== Energy-metabolism metabolites in serum of healthy human adults ==

Serum was taken from adults attending a hospital health-screening centre who had no acute illness and a normal chest radiograph. They served as controls in a study of sepsis-induced acute respiratory distress syndrome (ARDS). A targeted LC-MS/MS panel measured 16 metabolites: intermediates of glycolysis, the citric acid cycle and the pentose phosphate pathway, plus the cofactors NAD+ and NADP+.

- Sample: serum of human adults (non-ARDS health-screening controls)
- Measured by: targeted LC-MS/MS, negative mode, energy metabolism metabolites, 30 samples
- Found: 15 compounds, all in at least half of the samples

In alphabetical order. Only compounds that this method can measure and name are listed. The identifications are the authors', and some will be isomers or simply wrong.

- 2-Oxoglutaric acid
- 6-Phosphogluconic acid
- Citric acid
- Fructose 1,6-bisphosphate
- Fumaric acid
- Glucose
- Glucose 6-phosphate
- Lactic acid
- Malic acid
- NAD+
- NADP+
- Pyruvic acid
- Ribose 5-phosphate
- Sedoheptulose 7-phosphate
- Succinic acid

The panel spans glucose, lactate and pyruvate, citric acid cycle acids, and pentose phosphate intermediates such as ribose 5-phosphate and sedoheptulose 7-phosphate. Phosphorylated sugars and NAD+/NADP+ are mainly intracellular, so their serum levels may partly reflect release from blood cells during handling.